**KpsF/GutQ family protein (Amuc_0523), Akkermansia muciniphila**

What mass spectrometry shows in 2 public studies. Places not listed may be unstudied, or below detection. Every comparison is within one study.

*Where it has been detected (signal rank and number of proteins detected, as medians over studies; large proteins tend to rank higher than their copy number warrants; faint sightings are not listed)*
• feces (Mus musculus with Bacteroides caecimuris with Akkermansia muciniphila)	#2000 of 3900 (1 study)

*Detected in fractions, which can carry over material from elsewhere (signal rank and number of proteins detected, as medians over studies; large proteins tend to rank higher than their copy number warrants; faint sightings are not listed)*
• cultured cells, extracellular vesicles	#58 of 1200 (1 study)

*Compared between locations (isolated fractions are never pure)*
• extracellular vesicles vs EV-free supernatant, in secreted fractions of Akkermansia muciniphila culture medium: 5.1-fold higher (n=3)